BT_4010, ParB domain-containing protein in Bacteroides thetaiotaomicron

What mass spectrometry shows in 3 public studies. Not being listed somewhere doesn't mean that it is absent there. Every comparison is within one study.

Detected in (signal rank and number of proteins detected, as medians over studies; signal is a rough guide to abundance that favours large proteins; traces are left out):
  cultured cells; no. 1100 of 2100 (2 studies, 1100 to 1200)
  cultured cells (Bacteroides thetaiotaomicron with Agathobacter rectalis); no. 1100 of 2000 (1 study)

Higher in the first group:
  egg-white protein vs glucose as sole carbon source [Bacteroides thetaiotaomicron VPI-5482 cultures in minimal medium]: 4.3× (n=3)
  mucin vs glucose as sole carbon source [Bacteroides thetaiotaomicron VPI-5482 cultures in minimal medium]: 2.9× (n=3)
  soy protein vs glucose as sole carbon source [Bacteroides thetaiotaomicron VPI-5482 cultures in minimal medium]: 3× (n=3)